## C2 domain-containing protein (LOC100818900) in Glycine max

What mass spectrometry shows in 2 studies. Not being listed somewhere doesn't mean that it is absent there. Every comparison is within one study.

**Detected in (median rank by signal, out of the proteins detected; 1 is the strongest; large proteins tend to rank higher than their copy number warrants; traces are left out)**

- radicle; rank 1400 of 3100 (1 study)
- root; rank 3800 of 5500 (1 study)

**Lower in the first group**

- flooding (2 days) vs non-flooded, in mutant line, in roots including hypocotyl of 4-day-old soybean seedlings, flooding-tolerant mutant line: 1.6× (n=3)